## NCU08894 (glutamate--tRNA ligase), Neurospora crassa

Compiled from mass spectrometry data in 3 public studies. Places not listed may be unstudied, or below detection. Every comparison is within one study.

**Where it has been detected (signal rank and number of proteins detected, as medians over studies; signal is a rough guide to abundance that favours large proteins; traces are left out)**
• mycelium [rank 110 of 3600 (1 study)]
• cultured cells [rank 150 of 3200 (2 studies, 100 to 200)]
• conidia [rank 190 of 3600 (1 study)]